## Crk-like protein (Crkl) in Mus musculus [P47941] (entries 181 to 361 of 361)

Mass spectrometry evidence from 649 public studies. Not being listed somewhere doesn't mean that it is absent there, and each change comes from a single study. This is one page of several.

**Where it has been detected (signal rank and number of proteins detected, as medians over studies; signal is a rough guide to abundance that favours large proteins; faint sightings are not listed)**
- immortalized macrophages | rank 1800 of 4900 (1 study)
- induced regulatory T cells | rank 1600 of 3800 (1 study)
- BV-2 cells | rank 2000 of 6200 (3 studies, 1900 to 2500)
- immortalized bone marrow-derived macrophages | rank 1700 of 4400 (5 studies, 1500 to 1900)
- bone marrow monocytes | rank 1600 of 4100 (1 study)
- epididymal white adipose tissue | rank 2000 of 6200 (3 studies, 1900 to 2400)
- kidney | rank 1900 of 5500 (20 studies, middle half 1600 to 2300)
- aortic root | rank 1300 of 2400 (1 study)
- mast cells | rank 2100 of 6600 (1 study)
- embryo | rank 1900 of 5400 (2 studies, 1800 to 1900)
- subcutaneous white adipose tissue | rank 2000 of 6100 (3 studies, 1400 to 2500)
- blood plasma | rank 1300 of 2400 (1 study)
- cerebral cortex | rank 1800 of 4800 (14 studies, middle half 1400 to 2200)
- cortical neurons (Mus musculus with West Nile virus) | rank 1800 of 4800 (1 study)
- adipose tissue | rank 2100 of 6500 (1 study)
- C2C12 myotubes | rank 1600 of 3700 (4 studies, 1300 to 2300)
- CLU177 cells | rank 1700 of 4100 (1 study)
- T-cell blasts | rank 1700 of 4100 (1 study)
- prefrontal cortex | rank 2000 of 5600 (4 studies, 1500 to 3300)
- dorsal root ganglion | rank 2400 of 7900 (3 studies, 1600 to 2600)
- cortical neurons | rank 2000 of 5500 (7 studies, 720 to 2700)
- MPC3 cells | rank 1400 of 2500 (1 study)
- oocytes | rank 1600 of 3700 (3 studies, 1600 to 2100)
- iKras PDAC cells | rank 2000 of 5100 (1 study)
- E0771 cells | rank 2100 of 6000 (1 study)
- J774A.1 cells | rank 2100 of 5900 (1 study)
- Hoxb8 progenitor cells | rank 1900 of 4800 (1 study)
- cortico-hippocampal neurons | rank 1700 of 3800 (1 study)
- neural progenitor cells | rank 1900 of 4600 (2 studies, 1000 to 2800)
- cecum | rank 1800 of 4200 (1 study)
- subcutaneous adipose tissue | rank 2200 of 6200 (2 studies, 1600 to 2800)
- testis | rank 2600 of 8400 (3 studies, 1800 to 4000)
- brain endothelial cells | rank 2100 of 5500 (3 studies, 1800 to 2400)
- triceps brachii muscle | rank 1300 of 2000 (1 study)
- intestinal crypts | rank 1800 of 4100 (1 study)
- Pfa1 embryonic fibroblasts | rank 1200 of 1900 (1 study)
- Neuro-2a cells | rank 2400 of 7200 (2 studies, 1100 to 3800)
- pancreatic epithelial cells | rank 2100 of 5400 (1 study)
- oocytes and preimplantation embryos | rank 1500 of 2600 (1 study)
- NCU10K cells | rank 1700 of 3600 (1 study)
- ML-1 cells | rank 2400 of 7000 (1 study)
- dorsal root ganglion macrophages | rank 1200 of 1900 (1 study)
- cerebrospinal fluid | rank 1600 of 2800 (1 study)
- blastocyst | rank 2000 of 4400 (3 studies, 1000 to 2300)
- splenic red pulp macrophages | rank 2400 of 6400 (1 study)
- kidney abscess (Mus musculus with Staphylococcus aureus) | rank 1400 of 2100 (1 study)
- activated T cells | rank 1500 of 2300 (1 study)
- 2-cell embryo | rank 1500 of 2200 (1 study)
- small cell lung cancer cells | rank 2400 of 5700 (1 study)
- heart infarct border zone | rank 1700 of 2900 (1 study)
- mesangial cells | rank 1900 of 3500 (1 study)
- right atrium | rank 2300 of 5500 (2 studies, 1400 to 3300)
- Purkinje cells | rank 1600 of 2600 (1 study)
- glomerular endothelial cells | rank 2000 of 4000 (1 study)
- 1-cell embryo | rank 1600 of 2500 (1 study)
- peritoneal mast cells | rank 2200 of 4700 (1 study)
- glomerulus | rank 2100 of 4200 (5 studies, 820 to 2700)
- left atrium | rank 2400 of 5300 (2 studies, 1500 to 3200)
- mIMCD-3 cells | rank 2300 of 5100 (2 studies, 2200 to 2400)
- colon (Mus musculus with Citrobacter rodentium) | rank 2300 of 4700 (1 study)
- blood basophils | rank 2000 of 3700 (1 study)
- lens fiber cells | rank 1600 of 2300 (1 study)
- alveolar macrophages | rank 2100 of 4000 (1 study)
- colon | rank 2600 of 6100 (6 studies, 1400 to 3000)
- distal colon | rank 2600 of 6000 (1 study)
- proximal colon | rank 2600 of 5900 (1 study)
- granulosa cells | rank 1900 of 3200 (1 study)
- liver-recruited macrophages | rank 2300 of 4600 (1 study)
- intestinal organoids | rank 2500 of 5300 (2 studies, 2400 to 2500)
- dentate gyrus granule cell layer | rank 2100 of 3700 (1 study)
- ileum | rank 2700 of 6100 (1 study)
- back skin | rank 2000 of 3600 (1 study)
- AML12 cells | rank 2200 of 4100 (3 studies, 1300 to 2400)
- hippocampal CA pyramidal cell layer | rank 2100 of 3800 (1 study)
- synovial fluid cells | rank 1900 of 3100 (1 study)
- naive CD4+ T cells | rank 2000 of 3500 (4 studies, 1000 to 2800)
- bone marrow-derived dendritic cells | rank 1900 of 3200 (1 study)
- small intestine epithelium | rank 2300 of 4200 (2 studies, 2000 to 2600)
- cardiomyocytes | rank 2600 of 5800 (2 studies, 1800 to 3400)
- pancreatic islets | rank 2700 of 5900 (5 studies, 1600 to 3800)
- activated CD4+ T cells | rank 2400 of 4600 (2 studies, 2200 to 2600)
- RAW264.7 cells (Mus musculus with Streptococcus suis) | rank 1900 of 2800 (1 study)
- saliva | rank 1800 of 2700 (1 study)
- colon epithelial cells | rank 2900 of 6800 (3 studies, 1400 to 3100)
- mixed forebrain culture | rank 2100 of 3300 (1 study)
- submandibular gland | rank 2200 of 3900 (1 study)
- sublingual gland | rank 2200 of 3900 (1 study)
- peritoneal exudate cells | rank 2500 of 4700 (1 study)
- cortical astrocytes | rank 3000 of 6500 (1 study)
- Th17 cells | rank 2500 of 4600 (2 studies, 1300 to 3800)
- cortical GFP-negative cells | rank 2300 of 3900 (2 studies, 2200 to 2500)
- osteoclasts | rank 2200 of 3400 (1 study)
- primary neurons | rank 3600 of 9200 (1 study)
- heart left ventricle | rank 2500 of 4200 (3 studies, 1600 to 3200)
- intestinal epithelial cells | rank 3400 of 7300 (1 study)
- tenocytes | rank 3100 of 6200 (1 study)
- MH22a cells | rank 3200 of 6300 (1 study)
- forebrain excitatory neurons | rank 2700 of 4700 (1 study)
- fetal liver HSPCs | rank 2500 of 3800 (1 study)
- NSC-34 cells | rank 3300 of 6300 (1 study)
- round spermatids | rank 3300 of 6100 (2 studies, 3100 to 3500)
- kidney tubules | rank 3400 of 6100 (2 studies, 3100 to 3700)
- N9 microglia | rank 3800 of 6300 (1 study)
- colon epithelium (Mus musculus with Citrobacter rodentium) | rank 3800 of 6300 (1 study)

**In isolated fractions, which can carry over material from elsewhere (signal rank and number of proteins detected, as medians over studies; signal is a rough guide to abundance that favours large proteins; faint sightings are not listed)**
- bone marrow, cytoplasm | rank 720 of 7300 (1 study)
- bone marrow neutrophils, neutrophil extracellular traps | rank 660 of 4600 (1 study)
- cortical cultures, culture medium (Mus musculus with Human alphaherpesvirus 1) | rank 530 of 2600 (1 study)
- cortical cultures, culture medium | rank 580 of 2500 (1 study)
- bone marrow neutrophils, neutrophil extracellular traps (Mus musculus with SFTS virus) | rank 760 of 4200 (1 study)
- C2C12 cells, cytoplasm | rank 1100 of 6900 (1 study)
- cancer-associated fibroblasts, culture medium | rank 940 of 3400 (1 study)
- brain microvessels, microvascular fragments | rank 1600 of 9100 (1 study)
- small intestinal epithelial cells, cytosol | rank 1200 of 4900 (1 study)
- brain and spinal cord, myelin | rank 1100 of 4400 (1 study)
- hippocampus, cytosol | rank 1500 of 7800 (1 study)
- astrocytes, culture medium | rank 1000 of 3400 (1 study)
- gonadal white adipocytes, culture medium | rank 1500 of 6900 (1 study)
- cerebral cortex, cytosol | rank 1800 of 8200 (1 study)
- lung, nuclear extract | rank 1800 of 7400 (1 study)
- embryonic stem cells, chromatin | rank 2100 of 7900 (1 study)
- cerebral cortex, synaptosomes | rank 2400 of 8100 (1 study)
- cerebral cortex, synaptoneurosomes | rank 2500 of 8600 (1 study)

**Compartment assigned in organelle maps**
- cytosol | E14TG2a cells
- cytoplasm | liver

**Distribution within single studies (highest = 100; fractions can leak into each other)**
- thymus 100, spleen 42, lung 22
- skeletal muscle 100, liver 89, brain 81, heart 74, down to stomach 43
- sciatic nerve 100, paw skin 66, dorsal spinal cord 47, dorsal root ganglion 44
- fractions of neural stem cells: cytosol 100, whole 51, nucleus 6

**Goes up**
- 4 weeks high-fat diet then 4 weeks chow vs 8 weeks regular chow [epididymal visceral white adipose tissue of mice]: 1.9× (n=5)
- day 4 neutrophils vs day 0 progenitors, control cells [neutrophils differentiated from mouse Hoxb8 cells for 4 days vs mouse Hoxb8 cell-derived progenitors, before differentiation]: 1.6× (n=3)
- Neisseria OMVs (50 µg/mL, 24 h) vs PBS [mouse macrophages in culture]: 1.6× (n=3)
- IL-4 vs untreated [cultured primary mouse mast cells]: 1.6× (n=4)
- IgE and IL-4 vs untreated [cultured primary mouse mast cells]: 1.6× (n=4)
- IL-4 and IL-33 vs untreated [cultured primary mouse mast cells]: 2.1× (n=4)
- IgE, IL-4 and IL-33 vs untreated [cultured primary mouse mast cells]: 1.8× (n=4)
- tirapazamine-resistant subline (kept in 5 µM tirapazamine) vs parental line [mouse MH22a hepatoma cells]: 1.3× (n=3)
- 8F mini-oocytes (day 21) vs in vivo fully grown oocytes [oocyte-like cells (mini-oocytes) induced in culture from mouse embryonic stem cells vs fully grown oocytes collected from ovaries of mice]: 1.5× (n=3)
- smooth muscle-specific LRP1 knockout vs wild type [superior mesenteric artery of 14-week-old mice]: 2× (n=4)

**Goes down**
- LPS + IL-4 stimulation vs naive [primary B cells from mouse lymph nodes, activated in culture]: 1.9× (n=3)
- anti-CD40 + IL-4 (40 h) vs naive [B cells purified from lymph nodes of adult C57BL/6 mice]: 2× (n=3)
- anti-IgM (40 h) vs naive [B cells purified from lymph nodes of adult C57BL/6 mice]: 1.7× (n=3)
- anti-IgM + anti-CD40 (40 h) vs naive [B cells purified from lymph nodes of adult C57BL/6 mice]: 1.8× (n=3)
- anti-IgM + anti-CD40 + IL-4 (40 h) vs naive [B cells purified from lymph nodes of adult C57BL/6 mice]: 2.1× (n=3)
- anti-IgM + IL-4 (40 h) vs naive [B cells purified from lymph nodes of adult C57BL/6 mice]: 2.2× (n=3)
- CD3/CD28 activation for 48 h vs non-stimulated, empty vector [primary CD4+ T cells from mice transduced with an empty vector]: 2× (n=4)
- CD3/CD28 stimulation for 48 h vs not stimulated, Foxk1 knockout [CD8+ T cells from wild-type mice]: 2.1× (n=4)
- wild-type C. rodentium-attached cells (6 dpi) vs uninfected [EpCAM+ colonic epithelial cells sorted from distal colon of C57BL/6 mice]: 2.6× (n=3)
- CRM12 C. rodentium-attached cells (6 dpi) vs uninfected [EpCAM+ colonic epithelial cells sorted from distal colon of C57BL/6 mice]: 2.8× (n=3)
- C. rodentium-attached vs non-attached cells, wild-type infection at 6 dpi [EpCAM+ colonic epithelial cells sorted from distal colon of C57BL/6 mice]: 1.4× (n=3)
- C. rodentium-attached vs non-attached cells, CRM12 infection at 6 dpi [EpCAM+ colonic epithelial cells sorted from distal colon of C57BL/6 mice]: 1.6× (n=3)
- CYLD-deficient vs wild-type, day 3 of reprogramming [mouse embryonic fibroblasts and early iPSC colonies during reprogramming with Yamanaka factors]: 1.5× (n=3)
- CYLD-deficient vs wild-type, day 4 of reprogramming [mouse embryonic fibroblasts and early iPSC colonies during reprogramming with Yamanaka factors]: 2.1× (n=3)
- Kras G12D induction (doxycycline 24 h) vs uninduced [RNA-crosslinked protein interface fraction (OOPS) of mouse iKras pancreatic ductal adenocarcinoma cells]: 1.7× (n=6)
- wild-type Citrobacter rodentium infection vs uninfected [intestinal epithelial cells isolated from the colon of mice]: 1.4× (n=2)
- P0 vs E17 [neocortex lysate of CD-1 mice]: 1.9× (n=3)
- zygotene vs leptotene spermatocytes [sorted male germ cells from mouse testis]: 1.9× (n=3)

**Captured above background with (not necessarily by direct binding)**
- Cbl-OST pull-down vs wild-type untagged control, 300 s stimulation [Strep-Tactin pull-downs from short-term expanded primary mouse CD4+ T cells]: quantified only in Cbl 300 s (n=3)
- Cblb-OST pull-down vs wild-type untagged control, 30 s stimulation [Strep-Tactin pull-downs from short-term expanded primary mouse CD4+ T cells]: quantified only in Cblb 30 s (n=4)
- Cblb-OST pull-down vs wild-type untagged control, 120 s stimulation [Strep-Tactin pull-downs from short-term expanded primary mouse CD4+ T cells]: quantified only in Cblb 120 s (n=4)
- Cblb-OST pull-down vs wild-type untagged control, 300 s stimulation [Strep-Tactin pull-downs from short-term expanded primary mouse CD4+ T cells]: quantified only in Cblb 300 s (n=4)
- AP-2α pull-down vs control IgG [anti-AP-2α pull-downs from embryonic mouse telencephalon (cortex) lysates vs anti-IgG pull-downs from embryonic mouse telencephalon (cortex) lysates]: quantified only in AP-2α pull-down (n=5)
- BirA*-Roquin-1 pull-down vs BirA* alone [streptavidin pull-downs of BirA*-fusion proximity labeling in mouse embryonic fibroblasts (MEFs)]: 4.2× (n=4)
- TMEM192-3xHA anti-HA LysoIP vs untagged background, cells without human APOE [anti-HA lysosome immunoprecipitates from mouse Neuro-2a neuroblastoma cells]: 10× (n=3)
- CD5 pull-down from wild-type vs Cd5-knockout thymocytes, both pervanadate-treated [anti-CD5 pull-downs from mouse thymocytes]: 2.1× (n=8)
- CD5 pull-down from wild-type vs Cd5-knockout thymocytes, both pervanadate for 10 min [anti-CD5 pull-downs from mouse thymocytes]: quantified only in WT 10 min (n=3)

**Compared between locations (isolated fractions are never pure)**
- MoVes vs large EVs [extracellular vesicles from mouse 4T1 breast cancer cells]: 2.3× lower (n=3)
- brain capillary fraction vs whole brain lysate [Mus musculus]: 1.9× lower (n=4)
- isolated brain endothelial cells vs full brain tissue [Mus musculus]: 1.8× lower (n=4)
- GFP-positive interneurons vs GFP-negative cells, both from sham mice [Mus musculus]: 1.9× higher (n=6)
- GFP-positive interneurons vs GFP-negative cells, both sham [Mus musculus]: 1.7× higher (n=6)
- kidney vs brain [Mus musculus]: 1.4× lower (n=2)
- kidney vs liver, ZT7 [Mus musculus nuclear extract]: 1.9× higher (n=3)
- lung vs kidney [Mus musculus]: quantified only in lung (n=3)
- lung vs liver, ZT7 [Mus musculus nuclear extract]: 3.7× higher (n=3)
- nucleus vs whole cell input [mouse neural stem cells]: 8.2× lower (n=4)
- nucleus vs cytosol [mouse neural stem cells]: 15× lower (n=4)
- epithelial cell-enriched fraction vs whole jejunum tissue [Mus musculus]: 1.7× lower (n=9)
- exosomes vs parental cell lysate [Mus musculus T-cell blasts]: 2.7× lower (n=3)
- thymus vs spleen [Mus musculus]: 2× higher (n=3)

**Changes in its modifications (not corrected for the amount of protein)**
- Y132 phosphotyrosine (P47941): Fgfr2 lacking exon 18 vs full-length Fgfr2 [mouse NMuMG mammary epithelial cells stably expressing the indicated construct]: 6.5× lower (n=3)
- Y251 phosphotyrosine (P47941): Fgfr2 lacking exon 18 vs full-length Fgfr2 [mouse NMuMG mammary epithelial cells stably expressing the indicated construct]: 4.8× lower (n=3)